**Nlrp3 – NACHT, LRR and PYD domains-containing protein 3 in Mus musculus**

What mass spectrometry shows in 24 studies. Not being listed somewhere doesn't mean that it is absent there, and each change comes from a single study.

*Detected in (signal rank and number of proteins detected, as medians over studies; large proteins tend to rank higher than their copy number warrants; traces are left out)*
• lung neutrophils | rank 850 of 4200 (1 study)
• RAW264.7 cells (Mus musculus with Streptococcus suis) | rank 1600 of 2800 (1 study)
• RAW264.7 cells | rank 2300 of 5500 (2 studies, 870 to 3800)
• bone marrow-derived macrophages | rank 2900 of 6400 (4 studies, 2600 to 3600)
• immortalized bone marrow-derived macrophages | rank 2600 of 4800 (2 studies, 1900 to 3300)
• cultured microglia | rank 3300 of 7000 (1 study)
• BMA3.1A7 cells | rank 2900 of 5500 (1 study)
• immortalized macrophages | rank 3000 of 4900 (1 study)
• N9 microglia | rank 3400 of 6300 (1 study)
• J774A.1 cells | rank 3300 of 5900 (1 study)
• spinal cord macrophages | rank 4000 of 8400 (1 study)
• microglia | rank 3300 of 5100 (2 studies, 1800 to 4700)
• IMG microglial cells | rank 4200 of 8100 (1 study)
• preosteoclasts | rank 3900 of 5600 (1 study)
• blood myeloid cells | rank 4100 of 6000 (1 study)

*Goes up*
• Compound 27 Elovl1 inhibitor (5 days) vs vehicle [cytoplasmic fraction of bone marrow cells from INR leukemic mice co-cultured with bone marrow endothelial cells]: 2.1× (n=3)
• LPS (10 ng/ml, 24 h) vs untreated [bone marrow-derived macrophages differentiated in vitro with M-CSF from C57BL/6J mice]: 2.6× (n=4)
• LPS (24 h) vs untreated, in wild type cells [immortalized adult-derived mouse microglial (IMG) cells]: 3.7× (n=3)
• LPS (24 h) vs untreated, in Kdm5b knockout cells [immortalized adult-derived mouse microglial (IMG) cells]: 2.9× (n=3)
• LPS (6 h) vs untreated [immortalised bone marrow-derived macrophages (iBMDM) from mice, control sgRNA]: 1.9× (n=4)
• LPS (12 h) vs untreated [immortalised bone marrow-derived macrophages (iBMDM) from mice, control sgRNA]: 1.9× (n=4)
• Pam3CSK4 (100 ng/mL, 6 h) vs untreated [immortalized bone-marrow-derived macrophages from mice]: 1.7× (n=3)
• extracellular Kdo2-lipid A (1 ng/mL, 24 h) vs untreated [immortalized bone-marrow-derived macrophages from mice]: 2.1× (n=3)
• transfected Kdo2-lipid A (1 ng/mL, 24 h) vs untreated [immortalized bone-marrow-derived macrophages from mice]: 2.2× (n=3)
• Pam3CSK4 priming then transfected Kdo2-lipid A vs untreated [immortalized bone-marrow-derived macrophages from mice]: 2.2× (n=3)
• LPS (6 h) vs untreated [immortalized mouse macrophages (wild type)]: 1.7× (n=3)
• LPS (6 h) vs untreated, in MARCKS knockout cells [immortalized mouse macrophages with CRISPR MARCKS knockout]: 1.7× (n=3)
• Mycobacterium tuberculosis infection (MOI 5, 24 h) vs uninfected [J774.2 mouse macrophage cells]: 1.7× (n=3)
• LPS (100 ng/ml, 24 h) vs untrained [macrophages differentiated in culture from mouse Hoxb8 progenitors with M-CSF]: 1.8× (n=4)
• poly(I:C) (10 µg/ml, 24 h) vs untrained [macrophages differentiated in culture from mouse Hoxb8 progenitors with M-CSF]: 1.9× (n=4)
• IFN-γ activation vs resting [phagosomes isolated from RAW264.7 mouse macrophages]: quantified only in IFN-γ (n=3)
• LPS vs untreated, in ROSA control knockout cells [RAW264.7-Dox-Cas9 mouse macrophage cells with Cas9 induced by doxycycline]: 3.1× (n=3)
• IL-1β and IL-23 (psoriatic) vs IL-7 alone (homeostatic) [in vitro-expanded IL-17-producing γδ T cells from mouse lymph nodes]: 5× (n=12)